== LPC P-17:0 ==

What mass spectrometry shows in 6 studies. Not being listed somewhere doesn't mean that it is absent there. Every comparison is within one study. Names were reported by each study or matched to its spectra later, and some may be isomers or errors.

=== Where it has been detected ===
  blood plasma (Homo sapiens) [1 study]
  HT-1080 cells (Homo sapiens) [1 study]
  blood plasma (Mus musculus) [1 study]
  feces (Mus musculus) [1 study]

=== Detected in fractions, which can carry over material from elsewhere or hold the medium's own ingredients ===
  kidney cortex, mitochondria (Rattus norvegicus) [1 study]

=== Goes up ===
  infarct region 3 h after ischemia/reperfusion vs sham control [left ventricle heart tissue of mice]: 1.7-fold (n=6)
  infarct region 24 h after ischemia/reperfusion vs sham control [left ventricle heart tissue of mice]: 1.5-fold (n=6)
  border region 3 days after ischemia/reperfusion vs sham control [left ventricle heart tissue of mice]: 1.6-fold (n=6)